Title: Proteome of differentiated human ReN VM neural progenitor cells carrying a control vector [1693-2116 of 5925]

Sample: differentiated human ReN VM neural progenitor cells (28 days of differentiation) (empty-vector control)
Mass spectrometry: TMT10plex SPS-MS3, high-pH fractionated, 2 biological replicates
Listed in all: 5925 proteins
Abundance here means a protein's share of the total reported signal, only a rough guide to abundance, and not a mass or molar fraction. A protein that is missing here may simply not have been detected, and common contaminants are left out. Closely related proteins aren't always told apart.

rank,gene,protein,amount (ppm)
1693,LAMB2,Laminin subunit beta-2,110
1694,ERC1,ELKS/Rab6-interacting/CAST family member 1,110
1695,DNAJB6,DnaJ homolog subfamily B member 6,110
1696,SLC30A9,"Proton-coupled zinc antiporter SLC30A9, mitochondrial",110
1697,TMBIM6,Bax inhibitor 1,110
1698,TIGAR,"Fructose-2,6-bisphosphatase TIGAR",110
1699,DIS3,Exosome complex exonuclease RRP44,110
1700,SMC3,Structural maintenance of chromosomes protein 3,110
1701,AP1B1,AP-1 complex subunit beta-1,110
1702,MRPL54,Large ribosomal subunit protein mL54,110
1703,ARMC6,Armadillo repeat-containing protein 6,110
1704,SLC1A5,Neutral amino acid transporter B(0),110
1705,LUC7L2,Putative RNA-binding protein Luc7-like 2,110
1706,UFSP2,Ufm1-specific protease 2,110
1707,APPL1,DCC-interacting protein 13-alpha,110
1708,PCYOX1L,Prenylcysteine oxidase 1-like,110
1709,ADSL,Adenylosuccinate lyase,110
1710,MAP2K6,Dual specificity mitogen-activated protein kinase kinase 6,110
1711,PBDC1,Protein PBDC1,110
1712,TPM1,Tropomyosin alpha-1 chain,110
1713,MRPS26,Small ribosomal subunit protein mS26,110
1714,TIAL1,Nucleolysin TIAR,110
1715,MRPL9,Large ribosomal subunit protein bL9m,110
1716,EIF1AX,"Eukaryotic translation initiation factor 1A, X-chromosomal",110
1717,DGUOK,"Deoxyguanosine kinase, mitochondrial",110
1718,EPB41L1,Band 4.1-like protein 1,110
1719,AFDN,Afadin,110
1720,FKBP11,Peptidyl-prolyl cis-trans isomerase FKBP11,110
1721,CTSB,Cathepsin B,110
1722,NAGA,Alpha-N-acetylgalactosaminidase,110
1723,CRAT,Carnitine O-acetyltransferase,110
1724,CD276,CD276 antigen,110
1725,IDH3B,"Isocitrate dehydrogenase [NAD] subunit beta, mitochondrial",110
1726,H2AC4,Histone H2A type 1-B/E,110
1727,FAF2,FAS-associated factor 2,110
1728,MRPS28,Small ribosomal subunit protein bS1m,110
1729,FUBP3,Far upstream element-binding protein 3,110
1730,CORO7,Coronin-7,110
1731,CLASP1,CLIP-associating protein 1,110
1732,NAGLU,Alpha-N-acetylglucosaminidase,110
1733,ENY2,Transcription and mRNA export factor ENY2,110
1734,TEX10,Testis-expressed protein 10,110
1735,SNTB1,Beta-1-syntrophin,110
1736,CHKB,Choline/ethanolamine kinase,110
1737,SH3PXD2B,SH3 and PX domain-containing protein 2B,110
1738,FKBP8,Peptidyl-prolyl cis-trans isomerase FKBP8,110
1739,COX6B1,Cytochrome c oxidase subunit 6B1,110
1740,PLGRKT,Plasminogen receptor (KT),110
1741,DAP3,Small ribosomal subunit protein mS29,110
1742,CPSF6,Cleavage and polyadenylation specificity factor subunit 6,110
1743,TWF2,Twinfilin-2,110
1744,NLN,"Neurolysin, mitochondrial",110
1745,RBM39,RNA-binding protein 39,110
1746,UBE4A,Ubiquitin conjugation factor E4 A,110
1747,VAC14,Protein VAC14 homolog,110
1748,TIMM23,Mitochondrial import inner membrane translocase subunit Tim23,110
1749,CARM1,Histone-arginine methyltransferase CARM1,110
1750,ASAH1,Acid ceramidase,110
1751,HAGH,"Hydroxyacylglutathione hydrolase, mitochondrial",110
1752,TBC1D15,TBC1 domain family member 15,110
1753,SF3A1,Splicing factor 3A subunit 1,110
1754,LMF2,Lipase maturation factor 2,110
1755,EMC8,ER membrane protein complex subunit 8,110
1756,SNRPA1,U2 small nuclear ribonucleoprotein A',110
1757,PLCD1,"1-phosphatidylinositol 4,5-bisphosphate phosphodiesterase delta-1",110
1758,ABCB6,ATP-binding cassette sub-family B member 6,110
1759,GALK1,Galactokinase,110
1760,IMPA1,Inositol monophosphatase 1,110
1761,USP8,Ubiquitin carboxyl-terminal hydrolase 8,110
1762,SYP,Synaptophysin,110
1763,LAMTOR1,Ragulator complex protein LAMTOR1,110
1764,MCM7,DNA replication licensing factor MCM7,110
1765,GTPBP1,GTP-binding protein 1,110
1766,MTREX,Exosome RNA helicase MTR4,110
1767,GHITM,Growth hormone-inducible transmembrane protein,110
1768,NBAS,NBAS subunit of NRZ tethering complex,110
1769,PLPBP,Pyridoxal phosphate homeostasis protein,110
1770,AASDHPPT,L-aminoadipate-semialdehyde dehydrogenase-phosphopantetheinyl transferase,110
1771,TMEM192,Transmembrane protein 192,110
1772,POFUT1,GDP-fucose protein O-fucosyltransferase 1,110
1773,CBFB,Core-binding factor subunit beta,110
1774,CCDC167,Coiled-coil domain-containing protein 167,110
1775,TUBB6,Tubulin beta-6 chain,110
1776,DCUN1D5,DCN1-like protein 5,110
1777,CMAS,N-acylneuraminate cytidylyltransferase,110
1778,RNF20,E3 ubiquitin-protein ligase BRE1A,110
1779,EIF3J,Eukaryotic translation initiation factor 3 subunit J,110
1780,ATP2B4,Plasma membrane calcium-transporting ATPase 4,110
1781,ARIH1,E3 ubiquitin-protein ligase ARIH1,100
1782,CSTF1,Cleavage stimulation factor subunit 1,100
1783,CLPP,"ATP-dependent Clp protease proteolytic subunit, mitochondrial",100
1784,PPP6R3,Serine/threonine-protein phosphatase 6 regulatory subunit 3,100
1785,CSNK2A1,Casein kinase II subunit alpha,100
1786,PCYT1A,Choline-phosphate cytidylyltransferase A,100
1787,CTTN,Src substrate cortactin,100
1788,PPAT,Amidophosphoribosyltransferase,100
1789,ASL,Argininosuccinate lyase,100
1790,IL1RAP,Interleukin-1 receptor accessory protein,100
1791,TOLLIP,Toll-interacting protein,100
1792,NUP160,Nuclear pore complex protein Nup160,100
1793,NUDT9,"ADP-ribose pyrophosphatase, mitochondrial",100
1794,PGAM5,"Serine/threonine-protein phosphatase PGAM5, mitochondrial",100
1795,AKAP12,A-kinase anchor protein 12,100
1796,DPAGT1,UDP-N-acetylglucosamine--dolichyl-phosphate N-acetylglucosaminephosphotransferase,100
1797,NPEPL1,Probable aminopeptidase NPEPL1,100
1798,TPP1,Tripeptidyl-peptidase 1,100
1799,LYPLAL1,Lysophospholipase-like protein 1,100
1800,PNPLA8,Calcium-independent phospholipase A2-gamma,100
1801,VPS18,Vacuolar protein sorting-associated protein 18 homolog,100
1802,PTK7,Inactive tyrosine-protein kinase 7,100
1803,EPB41L3,Band 4.1-like protein 3,100
1804,NOP58,Nucleolar protein 58,100
1805,CST3,Cystatin-C,100
1806,ERLIN1,Erlin-1,100
1807,SPARCL1,SPARC-like protein 1,100
1808,DENR,Density-regulated protein,100
1809,PICALM,Phosphatidylinositol-binding clathrin assembly protein,100
1810,BCKDHA,"2-oxoisovalerate dehydrogenase subunit alpha, mitochondrial",100
1811,PPM1E,Protein phosphatase 1E,100
1812,LYPLA2,Acyl-protein thioesterase 2,100
1813,SPRYD4,SPRY domain-containing protein 4,100
1814,SYNE1,Nesprin-1,100
1815,COX20,"Cytochrome c oxidase assembly protein COX20, mitochondrial",100
1816,SEC11A,Signal peptidase complex catalytic subunit SEC11A,100
1817,HOOK3,Protein Hook homolog 3,100
1818,CHERP,Calcium homeostasis endoplasmic reticulum protein,100
1819,DUSP3,Dual specificity protein phosphatase 3,100
1820,PSPC1,Paraspeckle component 1,100
1821,RECQL,ATP-dependent DNA helicase Q1,100
1822,NHERF1,Na(+)/H(+) exchange regulatory cofactor NHE-RF1,100
1823,MRTO4,mRNA turnover protein 4 homolog,100
1824,NUDT2,Bis(5'-nucleosyl)-tetraphosphatase [asymmetrical],100
1825,COPS7A,COP9 signalosome complex subunit 7a,100
1826,ACYP1,Acylphosphatase-1,100
1827,GBE1,"1,4-alpha-glucan-branching enzyme",100
1828,ENPP4,Bis(5'-adenosyl)-triphosphatase ENPP4,100
1829,POLR2B,DNA-directed RNA polymerase II subunit RPB2,100
1830,THEM6,Protein THEM6,100
1831,CAMK1D,Calcium/calmodulin-dependent protein kinase type 1D,100
1832,TIMM21,Mitochondrial import inner membrane translocase subunit Tim21,100
1833,RBBP7,Histone-binding protein RBBP7,100
1834,RAB3D,Ras-related protein Rab-3D,100
1835,POGLUT1,Protein O-glucosyltransferase 1,100
1836,BANF1,Barrier-to-autointegration factor,100
1837,RAB23,Ras-related protein Rab-23,100
1838,PALS2,Protein PALS2,100
1839,VAPB,Vesicle-associated membrane protein-associated protein B/C,100
1840,IDI1,Isopentenyl-diphosphate Delta-isomerase 1,100
1841,LARP1,La-related protein 1,100
1842,BZW2,eIF5-mimic protein 1,100
1843,MAPK3,Mitogen-activated protein kinase 3,100
1844,DNAJC5,DnaJ homolog subfamily C member 5,100
1845,DNAJC7,DnaJ homolog subfamily C member 7,100
1846,CLINT1,Clathrin interactor 1,100
1847,AKR1C2,Aldo-keto reductase family 1 member C2,100
1848,AKT2,RAC-beta serine/threonine-protein kinase,100
1849,RAB8A,Ras-related protein Rab-8A,100
1850,GRB2,Growth factor receptor-bound protein 2,100
1851,ACSF3,"Malonate--CoA ligase ACSF3, mitochondrial",99
1852,UFD1,Ubiquitin recognition factor in ER-associated degradation protein 1,99
1853,AARSD1,Alanyl-tRNA editing protein Aarsd1,99
1854,MTA1,Metastasis-associated protein MTA1,99
1855,DHRS7,Dehydrogenase/reductase SDR family member 7,99
1856,UQCC1,Ubiquinol-cytochrome c reductase complex assembly factor 1,99
1857,SPON1,Spondin-1,99
1858,SNAPIN,SNARE-associated protein Snapin,99
1859,SRPRA,Signal recognition particle receptor subunit alpha,99
1860,NFU1,"NFU1 iron-sulfur cluster scaffold homolog, mitochondrial",99
1861,EMC4,ER membrane protein complex subunit 4,99
1862,MAP2K4,Dual specificity mitogen-activated protein kinase kinase 4,99
1863,CPD,Carboxypeptidase D,99
1864,PNPO,Pyridoxine-5'-phosphate oxidase,99
1865,PABPC4,Polyadenylate-binding protein 4,99
1866,ELMO2,Engulfment and cell motility protein 2,98
1867,NCBP2,Nuclear cap-binding protein subunit 2,98
1868,RHOT2,Mitochondrial Rho GTPase 2,98
1869,COPS7B,COP9 signalosome complex subunit 7b,98
1870,ARSA,Arylsulfatase A,98
1871,PPP1CB,Serine/threonine-protein phosphatase PP1-beta catalytic subunit,98
1872,RNMT,mRNA cap guanine-N(7) methyltransferase,98
1873,EXOC5,Exocyst complex component 5,98
1874,GPHN,Gephyrin,98
1875,KDSR,3-ketodihydrosphingosine reductase,98
1876,CFDP1,Craniofacial development protein 1,98
1877,EIF2B2,Translation initiation factor eIF2B subunit beta,98
1878,FRYL,Protein furry homolog-like,98
1879,GCDH,"Glutaryl-CoA dehydrogenase, mitochondrial",98
1880,STK39,STE20/SPS1-related proline-alanine-rich protein kinase,97
1881,LARS2,"Leucine--tRNA ligase, mitochondrial",97
1882,SLC30A1,Proton-coupled zinc antiporter SLC30A1,97
1883,ARL1,ADP-ribosylation factor-like protein 1,97
1884,MTARC1,Mitochondrial amidoxime-reducing component 1,97
1885,FARSA,Phenylalanine--tRNA ligase alpha subunit,97
1886,ARSB,Arylsulfatase B,97
1887,PNP,Purine nucleoside phosphorylase,97
1888,IDE,Insulin-degrading enzyme,97
1889,SCAMP2,Secretory carrier-associated membrane protein 2,97
1890,MRPL13,Large ribosomal subunit protein uL13m,97
1891,NUDT1,Oxidized purine nucleoside triphosphate hydrolase,97
1892,SIGMAR1,Sigma non-opioid intracellular receptor 1,97
1893,PPM1B,Protein phosphatase 1B,97
1894,DHFR,Dihydrofolate reductase,97
1895,STK4,Serine/threonine-protein kinase 4,97
1896,GNB4,Guanine nucleotide-binding protein subunit beta-4,96
1897,MRPL38,Large ribosomal subunit protein mL38,96
1898,LAMB1,Laminin subunit beta-1,96
1899,OSBPL8,Oxysterol-binding protein-related protein 8,96
1900,ADGRG1,Adhesion G-protein coupled receptor G1,96
1901,THUMPD1,THUMP domain-containing protein 1,96
1902,TBRG4,FAST kinase domain-containing protein 4,96
1903,ARFGEF1,Brefeldin A-inhibited guanine nucleotide-exchange protein 1,96
1904,VTA1,Vacuolar protein sorting-associated protein VTA1 homolog,96
1905,CMTM3,CKLF-like MARVEL transmembrane domain-containing protein 3,96
1906,DNAJC13,DnaJ homolog subfamily C member 13,96
1907,BLVRB,Flavin reductase (NADPH),96
1908,CEP170,Centrosomal protein of 170 kDa,96
1909,ERI3,ERI1 exoribonuclease 3,96
1910,TIMM9,Mitochondrial import inner membrane translocase subunit Tim9,95
1911,NRBP1,Nuclear receptor-binding protein,95
1912,LAMC1,Laminin subunit gamma-1,95
1913,CUL5,Cullin-5,95
1914,RPS4Y1,"Small ribosomal subunit protein eS4, Y isoform 1",95
1915,MRPL44,Large ribosomal subunit protein mL44,95
1916,SLC13A5,Na(+)/citrate cotransporter,95
1917,RPRD1B,Regulation of nuclear pre-mRNA domain-containing protein 1B,95
1918,GNAI1,Guanine nucleotide-binding protein G(i) subunit alpha-1,95
1919,LRP8,Low-density lipoprotein receptor-related protein 8,95
1920,NDUFB8,"NADH dehydrogenase [ubiquinone] 1 beta subcomplex subunit 8, mitochondrial",95
1921,DNAJC11,DnaJ homolog subfamily C member 11,95
1922,ARVCF,Splicing regulator ARVCF,94
1923,PHLDB1,Pleckstrin homology-like domain family B member 1,94
1924,RABL6,Rab-like protein 6,94
1925,PDCD6,Programmed cell death protein 6,94
1926,SRSF6,Serine/arginine-rich splicing factor 6,94
1927,LIMS1,LIM and senescent cell antigen-like-containing domain protein 1,94
1928,STAM,Signal transducing adapter molecule 1,94
1929,HEATR5A,HEAT repeat-containing protein 5A,94
1930,CCDC90B,"Coiled-coil domain-containing protein 90B, mitochondrial",94
1931,FAM114A2,Protein FAM114A2,94
1932,CD81,CD81 antigen,94
1933,ERLEC1,Endoplasmic reticulum lectin 1,94
1934,HYPK,Huntingtin-interacting protein K,94
1935,NAA10,N-alpha-acetyltransferase 10,93
1936,GIT1,ARF GTPase-activating protein GIT1,93
1937,PSMA2,Proteasome subunit alpha type-2,93
1938,APP,Amyloid-beta precursor protein,93
1939,DHTKD1,2-oxoadipate dehydrogenase complex component E1,93
1940,ANXA1,Annexin A1,93
1941,SEPTIN3,Neuronal-specific septin-3,93
1942,PTPN23,Tyrosine-protein phosphatase non-receptor type 23,93
1943,JAM3,Junctional adhesion molecule C,93
1944,ZRANB2,Zinc finger Ran-binding domain-containing protein 2,92
1945,LASP1,LIM and SH3 domain protein 1,92
1946,SNX30,Sorting nexin-30,92
1947,PURB,Transcriptional regulator protein Pur-beta,92
1948,CCDC6,Coiled-coil domain-containing protein 6,92
1949,MRPS27,Small ribosomal subunit protein mS27,92
1950,OGFR,Opioid growth factor receptor,92
1951,VPS45,Vacuolar protein sorting-associated protein 45,92
1952,TTC19,"Tetratricopeptide repeat protein 19, mitochondrial",92
1953,SMPD4,Sphingomyelin phosphodiesterase 4,92
1954,ASMTL,Probable bifunctional dTTP/UTP pyrophosphatase/methyltransferase protein,92
1955,RELA,Transcription factor p65,92
1956,EWSR1,RNA-binding protein EWS,92
1957,CNTFR,Ciliary neurotrophic factor receptor subunit alpha,92
1958,TNPO2,Transportin-2,92
1959,ELP1,Elongator complex protein 1,92
1960,CA8,Carbonic anhydrase-related protein,91
1961,POLDIP2,Polymerase delta-interacting protein 2,91
1962,MIX23,Protein MIX23,91
1963,PPIH,Peptidyl-prolyl cis-trans isomerase H,91
1964,HSPBP1,Hsp70-binding protein 1,91
1965,GTF2A1,Transcription initiation factor IIA subunit 1,91
1966,MRPS18A,Large ribosomal subunit protein mL66,91
1967,ATRX,Transcriptional regulator ATRX,91
1968,SPTLC1,Serine palmitoyltransferase 1,91
1969,EIF2B4,Translation initiation factor eIF2B subunit delta,91
1970,KDM3B,Lysine-specific demethylase 3B,91
1971,ASH2L,Set1/Ash2 histone methyltransferase complex subunit ASH2,91
1972,STRN,Striatin,91
1973,LIMCH1,LIM and calponin homology domains-containing protein 1,91
1974,CLASP2,CLIP-associating protein 2,91
1975,RBM25,RNA-binding protein 25,90
1976,TMEM126A,Transmembrane protein 126A,90
1977,EXOC8,Exocyst complex component 8,90
1978,CHMP1B,Charged multivesicular body protein 1b,90
1979,UBE3A,Ubiquitin-protein ligase E3A,90
1980,BCS1L,Mitochondrial chaperone BCS1,90
1981,NUDT12,NAD-capped RNA hydrolase NUDT12,90
1982,NOVA1,RNA-binding protein Nova-1,90
1983,NCAM2,Neural cell adhesion molecule 2,90
1984,MRPS31,Small ribosomal subunit protein mS31,90
1985,MCU,"Calcium uniporter protein, mitochondrial",90
1986,ACSS1,"Acetyl-coenzyme A synthetase 2-like, mitochondrial",90
1987,ACOT1,Acyl-coenzyme A thioesterase 1,90
1988,RDH14,Retinol dehydrogenase 14,90
1989,MEST,Mesoderm-specific transcript homolog protein,90
1990,GNPDA2,Glucosamine-6-phosphate deaminase 2,90
1991,UROD,Uroporphyrinogen decarboxylase,90
1992,SLC4A4,Electrogenic sodium bicarbonate cotransporter 1,90
1993,DDX21,Nucleolar RNA helicase 2,90
1994,DNPH1,5-hydroxymethyl-dUMP N-hydrolase,90
1995,GMDS,"GDP-mannose 4,6 dehydratase",90
1996,IFIT5,Interferon-induced protein with tetratricopeptide repeats 5,90
1997,RABL3,Rab-like protein 3,90
1998,ARMT1,Damage-control phosphatase ARMT1,90
1999,PCID2,PCI domain-containing protein 2,90
2000,AIF1L,Allograft inflammatory factor 1-like,89
2001,SYMPK,Symplekin,89
2002,DCTN4,Dynactin subunit 4,89
2003,TRIM47,E3 ubiquitin-protein ligase TRIM47,89
2004,FMR1,Fragile X messenger ribonucleoprotein 1,89
2005,NUP107,Nuclear pore complex protein Nup107,89
2006,PLBD2,Putative phospholipase B-like 2,89
2007,WDR5,WD repeat-containing protein 5,89
2008,ITGB5,Integrin beta-5,89
2009,FNBP1L,Formin-binding protein 1-like,89
2010,FARP1,"FERM, ARHGEF and pleckstrin domain-containing protein 1",89
2011,NPLOC4,Nuclear protein localization protein 4 homolog,89
2012,WASHC5,WASH complex subunit 5,89
2013,PRPS2,Ribose-phosphate pyrophosphokinase 2,88
2014,PPIL3,Peptidyl-prolyl cis-trans isomerase-like 3,88
2015,CISD1,CDGSH iron-sulfur domain-containing protein 1,88
2016,RHOC,Rho-related GTP-binding protein RhoC,88
2017,RBM26,RNA-binding protein 26,88
2018,DHRS4,Dehydrogenase/reductase SDR family member 4,88
2019,POLR2J,DNA-directed RNA polymerase II subunit RPB11-a,88
2020,MRPL16,Large ribosomal subunit protein uL16m,88
2021,F8A1,40-kDa huntingtin-associated protein,88
2022,NUP210,Nuclear pore membrane glycoprotein 210,88
2023,RRAGA,Ras-related GTP-binding protein A,88
2024,WLS,Protein wntless homolog,88
2025,GNPNAT1,Glucosamine 6-phosphate N-acetyltransferase,88
2026,TBC1D9B,TBC1 domain family member 9B,88
2027,TMSB4X,Thymosin beta-4,88
2028,ZFR,Zinc finger RNA-binding protein,88
2029,MICOS13,MICOS complex subunit MIC13,88
2030,CPOX,"Oxygen-dependent coproporphyrinogen-III oxidase, mitochondrial",88
2031,PDS5B,Sister chromatid cohesion protein PDS5 homolog B,88
2032,STX5,Syntaxin-5,88
2033,EPHA3,Ephrin type-A receptor 3,88
2034,NOL9,Polynucleotide 5'-hydroxyl-kinase NOL9,87
2035,TMPO,"Lamina-associated polypeptide 2, isoform alpha",87
2036,PTGR3,Prostaglandin reductase 3,87
2037,KPNA6,Importin subunit alpha-7,87
2038,ATP6V1H,V-type proton ATPase subunit H,87
2039,AP3S1,AP-3 complex subunit sigma-1,87
2040,MRPL55,Large ribosomal subunit protein mL55,87
2041,SLC15A2,Solute carrier family 15 member 2,87
2042,RWDD1,RWD domain-containing protein 1,87
2043,TTC38,Tetratricopeptide repeat protein 38,87
2044,MMS19,MMS19 nucleotide excision repair protein homolog,87
2045,CTNNA2,Catenin alpha-2,87
2046,RNF40,E3 ubiquitin-protein ligase BRE1B,87
2047,GAA,Lysosomal alpha-glucosidase,87
2048,PFDN5,Prefoldin subunit 5,87
2049,NUP188,Nucleoporin NUP188,87
2050,AGPAT1,1-acyl-sn-glycerol-3-phosphate acyltransferase alpha,87
2051,MRPS16,Small ribosomal subunit protein bS16m,87
2052,VAMP3,Vesicle-associated membrane protein 3,87
2053,LEMD2,LEM domain-containing protein 2,87
2054,UBE2O,(E3-independent) E2 ubiquitin-conjugating enzyme,87
2055,COLGALT1,Procollagen galactosyltransferase 1,86
2056,PEX19,Peroxisomal biogenesis factor 19,86
2057,PDXP,Chronophin,86
2058,MARCKSL1,MARCKS-related protein,86
2059,RBBP9,Serine hydrolase RBBP9,86
2060,PTGFRN,Prostaglandin F2 receptor negative regulator,86
2061,LSM7,U6 snRNA-associated Sm-like protein LSm7,86
2062,FBXO22,F-box only protein 22,86
2063,SERPINB6,Serpin B6,85
2064,PEF1,Peflin,85
2065,POFUT2,GDP-fucose protein O-fucosyltransferase 2,85
2066,NRDC,Nardilysin,85
2067,PPID,Peptidyl-prolyl cis-trans isomerase D,85
2068,DRG2,Developmentally-regulated GTP-binding protein 2,85
2069,POLR2A,DNA-directed RNA polymerase II subunit RPB1,85
2070,MTX2,Metaxin-2,85
2071,DIPK2A,Divergent protein kinase domain 2A,85
2072,GTF3C1,General transcription factor 3C polypeptide 1,85
2073,CNPY4,Protein canopy homolog 4,85
2074,EIF2AK2,"Interferon-induced, double-stranded RNA-activated protein kinase",85
2075,CPNE3,Copine-3,85
2076,CDC42EP4,Cdc42 effector protein 4,84
2077,ATE1,Arginyl-tRNA--protein transferase 1,84
2078,TBC1D5,TBC1 domain family member 5,84
2079,CD99L2,CD99 antigen-like protein 2,84
2080,GLRX5,"Glutaredoxin-related protein 5, mitochondrial",84
2081,SH3GLB2,Endophilin-B2,84
2082,SLC41A3,Solute carrier family 41 member 3,84
2083,CHMP4A,Charged multivesicular body protein 4a,84
2084,SON,Protein SON,84
2085,MAT2B,Methionine adenosyltransferase 2 subunit beta,84
2086,SELENOW,Selenoprotein W,84
2087,DIS3L2,DIS3-like exonuclease 2,84
2088,MRE11,Double-strand break repair protein MRE11,84
2089,VKORC1,Vitamin K epoxide reductase complex subunit 1,84
2090,UNC45A,Protein unc-45 homolog A,83
2091,RPL26L1,Ribosomal protein uL24-like,83
2092,LRIG1,Leucine-rich repeats and immunoglobulin-like domains protein 1,83
2093,CARHSP1,Calcium-regulated heat-stable protein 1,83
2094,MYG1,MYG1 exonuclease,83
2095,HDGFL3,Hepatoma-derived growth factor-related protein 3,83
2096,MTHFD2,"Bifunctional methylenetetrahydrofolate dehydrogenase/cyclohydrolase, mitochondrial",83
2097,TIMM13,Mitochondrial import inner membrane translocase subunit Tim13,83
2098,BCHE,Cholinesterase,83
2099,IPO11,Importin-11,83
2100,RAVER1,Ribonucleoprotein PTB-binding 1,83
2101,NUDT5,ADP-sugar pyrophosphatase,83
2102,TBCE,Tubulin-specific chaperone E,83
2103,PPP4R1,Serine/threonine-protein phosphatase 4 regulatory subunit 1,83
2104,GCSH,"Glycine cleavage system H protein, mitochondrial",83
2105,GCAT,"2-amino-3-ketobutyrate coenzyme A ligase, mitochondrial",83
2106,SYT11,Synaptotagmin-11,83
2107,GOPC,Golgi-associated PDZ and coiled-coil motif-containing protein,83
2108,ACBD5,Acyl-CoA-binding domain-containing protein 5,83
2109,D2HGDH,"D-2-hydroxyglutarate dehydrogenase, mitochondrial",83
2110,PDPR,"Pyruvate dehydrogenase phosphatase regulatory subunit, mitochondrial",83
2111,C8orf82,UPF0598 protein C8orf82,83
2112,BAX,Apoptosis regulator BAX,82
2113,KCTD12,BTB/POZ domain-containing protein KCTD12,82
2114,RRM2B,Ribonucleoside-diphosphate reductase subunit M2 B,82
2115,PTEN,"Phosphatidylinositol 3,4,5-trisphosphate 3-phosphatase and dual-specificity protein phosphatase PTEN",82
2116,SMC4,Structural maintenance of chromosomes protein 4,82